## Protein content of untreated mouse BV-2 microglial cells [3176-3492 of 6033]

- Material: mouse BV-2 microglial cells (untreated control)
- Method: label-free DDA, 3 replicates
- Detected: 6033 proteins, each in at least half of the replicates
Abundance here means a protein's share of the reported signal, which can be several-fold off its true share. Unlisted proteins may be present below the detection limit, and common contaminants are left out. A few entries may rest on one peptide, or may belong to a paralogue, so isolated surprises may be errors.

- Fis1 (Mitochondrial fission 1 protein)  37 ppm
- Slc7a2 (Cationic amino acid transporter 2)  37 ppm
- Sypl (Synaptophysin-like protein)  37 ppm
- Pcmtd2 (Protein-L-isoaspartate O-methyltransferase domain-containing protein 2)  37 ppm
- Zcchc8 (Zinc finger CCHC domain-containing protein 8)  37 ppm
- Bag1 (BAG family molecular chaperone regulator 1)  37 ppm
- Krtcap2 (Dolichyl-diphosphooligosaccharide--protein glycosyltransferase subunit KCP2)  37 ppm
- Bag3 (BAG family molecular chaperone regulator 3)  37 ppm
- Rassf2 (Ras association domain-containing protein 2)  37 ppm
- Tmem9 (Proton-transporting V-type ATPase complex assembly regulator TMEM9)  37 ppm
- Fam3c (Protein FAM3C)  37 ppm
- Tmem41a (Transmembrane protein 41A)  37 ppm
- Cnpy3 (Protein canopy homolog 3)  37 ppm
- Nol7 (U3 small nucleolar RNA-associated protein NOL7)  37 ppm
- Cdkn2aipnl (CDKN2AIP N-terminal-like protein)  37 ppm
- Kif15 (Kinesin-like protein KIF15)  37 ppm
- Comtd1 (Catechol O-methyltransferase domain-containing protein 1)  37 ppm
- Cnot10 (CCR4-NOT transcription complex subunit 10)  37 ppm
- Tap1 (Antigen peptide transporter 1)  37 ppm
- Kif1b (Kinesin family member 1B, isoform CRA_a)  37 ppm
- Ube2g1 (Ubiquitin-conjugating enzyme E2 G1)  37 ppm
- Jmjd6 (Bifunctional arginine demethylase and lysyl-hydroxylase JMJD6)  37 ppm
- Atp6ap2 (Renin receptor)  37 ppm
- Casp9 (Caspase-9)  37 ppm
- Ankle2 (Ankyrin repeat and LEM domain-containing protein 2)  37 ppm
- Ptpra (Receptor-type tyrosine-protein phosphatase)  37 ppm
- Elp4 (Elongator complex protein 4)  37 ppm
- Dglucy (D-glutamate cyclase, mitochondrial)  37 ppm
- Lin7c (Protein lin-7 homolog C)  37 ppm
- Pdcd2 (Programmed cell death 2, isoform CRA_b)  37 ppm
- Tarbp1 (tRNA (guanosine(18)-2'-O)-methyltransferase TARBP1)  37 ppm
- Paxbp1 (PAX3- and PAX7-binding protein 1)  37 ppm
- Qtrt1 (Queuine tRNA-ribosyltransferase catalytic subunit 1)  37 ppm
- Pold2 (DNA polymerase delta subunit 2)  36 ppm
- Sorbs1 (Sorbin and SH3 domain-containing protein 1)  36 ppm
- Endog (Endonuclease G, mitochondrial)  36 ppm
- Tor1b (Torsin-1B)  36 ppm
- Dctn4 (Dynactin subunit 4)  36 ppm
- Rbm34 (RNA-binding protein 34)  36 ppm
- Arrb1 (Beta-arrestin-1)  36 ppm
- Sumf1 (Formylglycine-generating enzyme)  36 ppm
- Gss (Glutathione synthetase)  36 ppm
- Samd1 (Sterile alpha motif domain-containing protein 1)  36 ppm
- Pon2 (Serum paraoxonase/arylesterase 2)  36 ppm
- Tmem120a (Transmembrane protein 120A)  36 ppm
- Aim2 (Interferon-inducible protein AIM2)  36 ppm
- Pold3 (DNA polymerase delta subunit 3)  36 ppm
- Etfdh (Electron transfer flavoprotein-ubiquinone oxidoreductase, mitochondrial)  36 ppm
- Lyrm4 (LYR motif-containing protein 4)  36 ppm
- Inf2 (Inverted formin-2)  36 ppm
- Stk25 (Serine/threonine-protein kinase 25)  36 ppm
- Rnf113a2 (Ring finger protein 113A2)  36 ppm
- Tsg101 (Tumor susceptibility gene 101 protein)  36 ppm
- Golgb1 (Golgi autoantigen, golgin subfamily b, macrogolgin 1)  36 ppm
- Vps18 (Vacuolar protein sorting-associated protein 18 homolog)  36 ppm
- Pstpip1 (Proline-serine-threonine phosphatase-interacting protein 1)  36 ppm
- Ppwd1 (Peptidylprolyl isomerase domain and WD repeat-containing protein 1)  36 ppm
- Rcor3 (REST corepressor 3)  36 ppm
- Anln (Anillin)  36 ppm
- Dph2 (2-(3-amino-3-carboxypropyl)histidine synthase subunit 2)  36 ppm
- Ado (2-aminoethanethiol dioxygenase)  36 ppm
- Mus81 (Structure-specific endonuclease subunit MUS81)  36 ppm
- Isca2 (Iron-sulfur cluster assembly 2 homolog, mitochondrial)  36 ppm
- Peds1 (Plasmanylethanolamine desaturase 1)  36 ppm
- Sqstm1 (Sequestosome-1)  36 ppm
- Clybl (Citramalyl-CoA lyase, mitochondrial)  36 ppm
- Wdr11 (WD repeat-containing protein 11)  36 ppm
- Adprs (ADP-ribosylhydrolase ARH3)  36 ppm
- Nanp (N-acylneuraminate-9-phosphatase)  36 ppm
- Trip11 (Thyroid hormone receptor interactor 11)  36 ppm
- Mrpl3 (Large ribosomal subunit protein uL3m)  36 ppm
- Wls (Protein wntless homolog)  36 ppm
- Rps6ka1 (Ribosomal protein S6 kinase alpha-1)  36 ppm
- Ctdp1 (RNA polymerase II subunit A C-terminal domain phosphatase)  36 ppm
- Dpp7 (Dipeptidyl peptidase 2)  35 ppm
- Mrpl1 (Large ribosomal subunit protein uL1m)  35 ppm
- Lpcat3 (Lysophospholipid acyltransferase 5)  35 ppm
- Nelfb (Negative elongation factor B)  35 ppm
- Trim16 (Tripartite motif-containing protein 16)  35 ppm
- Mrps14 (Small ribosomal subunit protein uS14m)  35 ppm
- Dpf2 (Zinc finger protein ubi-d4)  35 ppm
- Otud6b (Deubiquitinase OTUD6B)  35 ppm
- Nploc4 (Nuclear protein localization protein 4 homolog)  35 ppm
- Sc5d (Lathosterol oxidase)  35 ppm
- Sfxn3 (Sideroflexin-3)  35 ppm
- Ndufa6 (NADH dehydrogenase [ubiquinone] 1 alpha subcomplex subunit 6)  35 ppm
- Eny2 (Transcription and mRNA export factor ENY2)  35 ppm
- Prr11 (Proline-rich protein 11)  35 ppm
- Dido1 (Death-inducer obliterator 1)  35 ppm
- Htatip2 (Protein HTATIP2)  35 ppm
- Mapkapk2 (MAP kinase-activated protein kinase 2)  35 ppm
- Stk10 (Serine/threonine-protein kinase 10)  35 ppm
- Hspa1l (Heat shock 70 kDa protein 1-like)  35 ppm
- Ankrd40 (Ankyrin repeat domain-containing protein 40)  35 ppm
- Carnmt1 (Carnosine N-methyltransferase)  35 ppm
- Arhgap25 (Rho GTPase-activating protein 25)  35 ppm
- Hnrnpul1 (Heterogeneous nuclear ribonucleoprotein U-like protein 1)  35 ppm
- Utp25 (U3 small nucleolar RNA-associated protein 25 homolog)  35 ppm
- Gpaa1 (GPI-anchor transamidase component GPAA1)  35 ppm
- Ndufb5 (NADH dehydrogenase [ubiquinone] 1 beta subcomplex subunit 5, mitochondrial)  35 ppm
- Aup1 (Lipid droplet-regulating VLDL assembly factor AUP1)  35 ppm
- Otulinl (Inactive ubiquitin thioesterase OTULINL)  35 ppm
- Nme6 (Nucleoside diphosphate kinase 6)  35 ppm
- Ndufb8 (NADH dehydrogenase [ubiquinone] 1 beta subcomplex subunit 8, mitochondrial)  35 ppm
- Taok3 (Serine/threonine-protein kinase TAO3)  35 ppm
- Mrpl15 (Large ribosomal subunit protein uL15m)  35 ppm
- Pdk1 ([Pyruvate dehydrogenase (acetyl-transferring)] kinase isozyme 1, mitochondrial)  35 ppm
- Helz2 (3'-5' exoribonuclease HELZ2)  35 ppm
- Plscr1 (Phospholipid scramblase 1)  35 ppm
- Tsfm (Elongation factor Ts, mitochondrial)  35 ppm
- Khdc4 (KH homology domain-containing protein 4)  35 ppm
- Wdr13 (WD repeat-containing protein 13)  35 ppm
- Senp1 (Sentrin-specific protease 1)  35 ppm
- Shc1 (SHC-transforming protein 1)  35 ppm
- Ripk1 (Receptor-interacting serine/threonine-protein kinase 1)  35 ppm
- Ppp1r10 (Serine/threonine-protein phosphatase 1 regulatory subunit 10)  35 ppm
- Wnk1 (Serine/threonine-protein kinase WNK1)  35 ppm
- Ints7 (Integrator complex subunit 7)  35 ppm
- Entpd6 (Ectonucleoside triphosphate diphosphohydrolase 6)  35 ppm
- Lrrfip2 (Leucine-rich repeat flightless-interacting protein 2)  35 ppm
- Acot8 (Acyl-coenzyme A thioesterase 8)  34 ppm
- Nfyc (Nuclear transcription factor Y subunit gamma)  34 ppm
- Aars2 (Alanine--tRNA ligase, mitochondrial)  34 ppm
- Gnptab (N-acetylglucosamine-1-phosphotransferase subunits alpha/beta)  34 ppm
- Ppp6c (Serine/threonine-protein phosphatase 6 catalytic subunit)  34 ppm
- Igtp (Immunity-related GTPase family M protein 3)  34 ppm
- Nfkb2 (Nuclear factor NF-kappa-B p100 subunit)  34 ppm
- Ovca2 (Esterase OVCA2)  34 ppm
- Kif23 (Kinesin-like protein KIF23)  34 ppm
- Prmt6 (Protein arginine N-methyltransferase 6)  34 ppm
- Lsm7 (U6 snRNA-associated Sm-like protein LSm7)  34 ppm
- Kifc1 (Kinesin-like protein KIFC1)  34 ppm
- Agpat5 (1-acyl-sn-glycerol-3-phosphate acyltransferase epsilon)  34 ppm
- Becn1 (Beclin-1)  34 ppm
- Mlst8 (Target of rapamycin complex subunit LST8)  34 ppm
- Cd82 (CD82 antigen)  34 ppm
- Szrd1 (SUZ RNA-binding domain-containing)  34 ppm
- Psmc3ip (Homologous-pairing protein 2 homolog)  34 ppm
- Mccc2 (Methylcrotonoyl-CoA carboxylase beta chain, mitochondrial)  34 ppm
- Timeless (Protein timeless homolog)  34 ppm
- Ciao1 (Probable cytosolic iron-sulfur protein assembly protein CIAO1)  34 ppm
- Retreg1 (Reticulophagy regulator 1)  34 ppm
- Tomm22 (Mitochondrial import receptor subunit TOM22 homolog)  34 ppm
- Mt-Cyb (Cytochrome b)  34 ppm
- Rbm5 (RNA-binding protein 5)  34 ppm
- Mfn2 (Mitofusin-2)  34 ppm
- Cdyl (Chromodomain Y-like protein)  34 ppm
- Ciao2a (Cytosolic iron-sulfur assembly component 2A)  34 ppm
- Pvr (Poliovirus receptor)  34 ppm
- Rabggta (Geranylgeranyl transferase type-2 subunit alpha)  34 ppm
- Cacul1 (CDK2-associated and cullin domain-containing protein 1)  34 ppm
- Eif1ad (Probable RNA-binding protein EIF1AD)  34 ppm
- Arl8a (ADP-ribosylation factor-like protein 8A)  34 ppm
- Polr1h (DNA-directed RNA polymerase I subunit RPA12)  34 ppm
- Fdxr (NADPH:adrenodoxin oxidoreductase, mitochondrial)  34 ppm
- Nfyb (Nuclear transcription factor Y subunit beta)  34 ppm
- Paip2 (Polyadenylate-binding protein-interacting protein 2)  34 ppm
- Cmpk2 (UMP-CMP kinase 2, mitochondrial)  34 ppm
- Sec24a (Protein transport protein Sec24A)  34 ppm
- Pmf1 (Polyamine-modulated factor 1)  34 ppm
- Prmt3 (Protein arginine N-methyltransferase 3)  34 ppm
- Pecr (Peroxisomal trans-2-enoyl-CoA reductase)  34 ppm
- Arsg (Arylsulfatase G)  34 ppm
- Eif4ebp1 (Eukaryotic translation initiation factor 4E-binding protein 1)  34 ppm
- Mrps33 (Small ribosomal subunit protein mS33)  34 ppm
- Ppp1r8 (Nuclear inhibitor of protein phosphatase 1)  34 ppm
- Ube2z (Ubiquitin-conjugating enzyme E2 Z)  34 ppm
- Usp47 (Ubiquitin carboxyl-terminal hydrolase 47)  34 ppm
- Yipf3 (Protein YIPF3)  34 ppm
- Mrps10 (Small ribosomal subunit protein uS10m)  34 ppm
- Vav3 (Guanine nucleotide exchange factor VAV3)  34 ppm
- Chm (Rab proteins geranylgeranyltransferase component A 1)  34 ppm
- Fyn (Tyrosine-protein kinase Fyn)  34 ppm
- Ercc6l (DNA excision repair protein ERCC-6-like)  34 ppm
- Supt7l (STAGA complex 65 subunit gamma)  34 ppm
- Vmp1 (Vacuole membrane protein 1)  34 ppm
- Klrg2 (Killer cell lectin-like receptor subfamily G member 2)  33 ppm
- Bicd2 (Protein bicaudal D homolog 2)  33 ppm
- Arfgap3 (ADP-ribosylation factor GTPase-activating protein 3)  33 ppm
- Bola3 (BolA-like protein 3)  33 ppm
- Nek9 (Serine/threonine-protein kinase Nek9)  33 ppm
- Asf1a (Histone chaperone ASF1A)  33 ppm
- Sass6 (Spindle assembly abnormal protein 6 homolog)  33 ppm
- Zfp334 (Zinc finger protein 334)  33 ppm
- Cpox (Oxygen-dependent coproporphyrinogen-III oxidase, mitochondrial)  33 ppm
- Guk1 (Guanylate kinase)  33 ppm
- Ehmt1 (Histone-lysine N-methyltransferase EHMT1)  33 ppm
- RtcA (RNA 3'-terminal phosphate cyclase)  33 ppm
- Gga2 (ADP-ribosylation factor-binding protein GGA2)  33 ppm
- Wiz (Protein Wiz)  33 ppm
- Psme4 (Proteasome activator complex subunit 4)  33 ppm
- Hexa (Beta-hexosaminidase subunit alpha)  33 ppm
- Eef1akmt4 (EEF1A lysine methyltransferase 4)  33 ppm
- Add3 (Gamma-adducin)  33 ppm
- Fam210a (Protein FAM210A)  33 ppm
- Akap10 (A-kinase anchor protein 10, mitochondrial)  33 ppm
- Mrps25 (Small ribosomal subunit protein mS25)  33 ppm
- Slc35b2 (Adenosine 3'-phospho 5'-phosphosulfate transporter 1)  33 ppm
- Washc4 (WASH complex subunit 4)  33 ppm
- Pnpo (Pyridoxine-5'-phosphate oxidase)  33 ppm
- Gak (Cyclin-G-associated kinase)  33 ppm
- Parvg (Gamma-parvin)  33 ppm
- Ppil2 (RING-type E3 ubiquitin-protein ligase PPIL2)  33 ppm
- Pigs (GPI-anchor transamidase component PIGS)  33 ppm
- Fblim1 (Filamin-binding LIM protein 1)  33 ppm
- Gins3 (DNA replication complex GINS protein PSF3)  33 ppm
- Rmdn3 (Regulator of microtubule dynamics protein 3)  33 ppm
- Selenoi (Ethanolaminephosphotransferase 1)  33 ppm
- Xpnpep3 (Xaa-Pro aminopeptidase 3)  33 ppm
- Yipf4 (Protein YIPF4)  33 ppm
- Dnttip1 (Deoxynucleotidyltransferase terminal-interacting protein 1)  33 ppm
- Edc3 (Enhancer of mRNA-decapping protein 3)  33 ppm
- Osbpl9 (Oxysterol-binding protein-related protein 9)  33 ppm
- Dhx8 (ATP-dependent RNA helicase DHX8)  33 ppm
- Osbpl11 (Oxysterol-binding protein-related protein 11)  33 ppm
- Ctsc (Dipeptidyl peptidase 1)  33 ppm
- Aftph (Aftiphilin)  33 ppm
- Synj2bp (Synaptojanin-2-binding protein)  33 ppm
- Pnkd (MCG114807, isoform CRA_c)  33 ppm
- Eipr1 (EARP and GARP complex-interacting protein 1)  33 ppm
- Creld2 (Protein disulfide isomerase Creld2)  33 ppm
- Ctcf (Transcriptional repressor CTCF)  33 ppm
- Mmgt1 (ER membrane protein complex subunit 5)  33 ppm
- Dph1 (2-(3-amino-3-carboxypropyl)histidine synthase subunit 1)  33 ppm
- Kat7 (Histone acetyltransferase KAT7)  33 ppm
- Zfyve19 (Abscission/NoCut checkpoint regulator)  33 ppm
- Mrpl58 (Large ribosomal subunit protein mL62)  33 ppm
- Tpst2 (Protein-tyrosine sulfotransferase 2)  33 ppm
- Acap2 (Arf-GAP with coiled-coil, ANK repeat and PH domain-containing protein 2)  33 ppm
- Ythdc1 (YTH domain-containing protein 1)  33 ppm
- Anapc2 (Anaphase-promoting complex subunit 2)  33 ppm
- Cryzl1 (Quinone oxidoreductase-like protein 1)  33 ppm
- Dnajc10 (DnaJ homolog subfamily C member 10)  33 ppm
- Mrpl51 (Large ribosomal subunit protein mL51)  32 ppm
- Ndufa3 (NADH dehydrogenase [ubiquinone] 1 alpha subcomplex subunit 3)  32 ppm
- Commd4 (COMM domain-containing protein 4)  32 ppm
- Colec12 (Collectin-12)  32 ppm
- Ssu72 (RNA polymerase II subunit A C-terminal domain phosphatase SSU72)  32 ppm
- Wfs1 (Wolframin)  32 ppm
- Mcrip2 (MAPK regulated corepressor interacting protein 2)  32 ppm
- Acad8 (Isobutyryl-CoA dehydrogenase, mitochondrial)  32 ppm
- Trappc4 (Trafficking protein particle complex subunit 4)  32 ppm
- Ppp1r14b (Protein phosphatase 1 regulatory subunit 14B)  32 ppm
- Cd28 (T-cell-specific surface glycoprotein CD28)  32 ppm
- Mob1b (MOB kinase activator 1B)  32 ppm
- Phpt1 (14 kDa phosphohistidine phosphatase)  32 ppm
- Cyb5r1 (NADH-cytochrome b5 reductase 1)  32 ppm
- Yif1b (Protein YIF1B)  32 ppm
- Ppfia1 (Ppfia1 protein)  32 ppm
- Abcb8 (Mitochondrial potassium channel ATP-binding subunit)  32 ppm
- Anapc7 (Anaphase-promoting complex subunit 7)  32 ppm
- Ccnh (Cyclin-H)  32 ppm
- Trex1 (Three-prime repair exonuclease 1)  32 ppm
- Hexim1 (Protein HEXIM1)  32 ppm
- Ndufa11 (NADH dehydrogenase [ubiquinone] 1 alpha subcomplex subunit 11)  32 ppm
- Rab33b (Ras-related protein Rab-33B)  32 ppm
- Ly9 (T-lymphocyte surface antigen Ly-9)  32 ppm
- Chmp1b2 (Charged multivesicular body protein 1B2)  32 ppm
- Cdc42bpb (Serine/threonine-protein kinase MRCK beta)  32 ppm
- Stx4 (Syntaxin-4)  32 ppm
- Bcl2l13 (Bcl-2-like protein 13)  32 ppm
- Mars2 (Methionine--tRNA ligase, mitochondrial)  32 ppm
- Pip4k2c (Phosphatidylinositol 5-phosphate 4-kinase type-2 gamma)  32 ppm
- Tbl1x (F-box-like/WD repeat-containing protein TBL1X)  32 ppm
- Prepl (Prolyl endopeptidase-like)  32 ppm
- Exosc3 (Exosome complex component RRP40)  32 ppm
- Ppig (Peptidyl-prolyl cis-trans isomerase G)  32 ppm
- Blnk (B-cell linker protein)  32 ppm
- Pttg1ip (Pituitary tumor-transforming gene 1 protein-interacting protein)  32 ppm
- Cox7a2l (Cytochrome c oxidase subunit 7A2-like, mitochondrial)  32 ppm
- Tlr7 (Toll-like receptor 7)  32 ppm
- Vps16 (Vacuolar protein sorting-associated protein 16 homolog)  32 ppm
- Aasdhppt (L-aminoadipate-semialdehyde dehydrogenase-phosphopantetheinyl transferase)  32 ppm
- Ckb (Creatine kinase B-type)  32 ppm
- Ap1s1 (AP-1 complex subunit sigma-1A)  32 ppm
- Vps26c (Vacuolar protein sorting-associated protein 26C)  31 ppm
- Zwint (Outer kinetochore KNL1 complex subunit ZWINT)  31 ppm
- Htatsf1 (17S U2 SnRNP complex component HTATSF1)  31 ppm
- Ppip5k2 (Inositol hexakisphosphate and diphosphoinositol-pentakisphosphate kinase 2)  31 ppm
- Mblac1 (Metallo-beta-lactamase domain-containing protein 1)  31 ppm
- Pus7l (Pseudouridylate synthase PUS7L)  31 ppm
- Nckap5l (Nck-associated protein 5-like)  31 ppm
- Flcn (Folliculin)  31 ppm
- Rbbp6 (E3 ubiquitin-protein ligase RBBP6)  31 ppm
- Fitm2 (Acyl-coenzyme A diphosphatase FITM2)  31 ppm
- Kat14 (Cysteine-rich protein 2-binding protein)  31 ppm
- Sh3bgrl2 (SH3 domain-binding glutamic acid-rich-like protein 2)  31 ppm
- Dhx33 (ATP-dependent RNA helicase DHX33)  31 ppm
- Oga (Protein O-GlcNAcase)  31 ppm
- Dcaf7 (DDB1- and CUL4-associated factor 7)  31 ppm
- Ggct (Gamma-glutamylcyclotransferase)  31 ppm
- Syne3 (Nesprin-3)  31 ppm
- Lpcat1 (Lysophosphatidylcholine acyltransferase 1)  31 ppm
- Sash1 (SAM and SH3 domain-containing protein 1)  31 ppm
- Tor2a (Torsin-2A)  31 ppm
- Pofut1 (GDP-fucose protein O-fucosyltransferase 1)  31 ppm
- Ndufa2 (NADH dehydrogenase [ubiquinone] 1 alpha subcomplex subunit 2)  31 ppm
- Fam118b (Protein FAM118B)  31 ppm
- Mms19 (MMS19 nucleotide excision repair protein homolog)  31 ppm
- Abcc1 (Multidrug resistance-associated protein 1)  31 ppm
- Dnaaf10 (Dynein axonemal assembly factor 10)  31 ppm
- Ccdc51 (Mitochondrial potassium channel)  31 ppm
- Abcd3 (ATP-binding cassette sub-family D member 3)  31 ppm
- Crlf3 (Cytokine receptor-like factor 3)  31 ppm
- Rbm27 (RNA-binding protein 27)  31 ppm
- Ano10 (Anoctamin-10)  31 ppm
- Pea15 (Astrocytic phosphoprotein PEA-15)  31 ppm
- Mbd3 (Methyl-CpG-binding domain protein 3)  31 ppm
- Gm16286 (MCG141091, isoform CRA_a)  31 ppm
- Selenof (Selenoprotein F)  31 ppm
- Pop5 (Ribonuclease P/MRP protein subunit POP5)  31 ppm
- Rab5b (Ras-related protein Rab-5B)  31 ppm
- Nsun5 (28S rRNA (cytosine-C(5))-methyltransferase)  31 ppm
- Znf280c (Zinc finger protein 280C)  31 ppm
- Ldah (Lipid droplet-associated hydrolase)  31 ppm
- Dnajc16 (DnaJ homolog subfamily C member 16)  31 ppm
- Ppp2r5e (Serine/threonine-protein phosphatase 2A 56 kDa regulatory subunit epsilon isoform)  31 ppm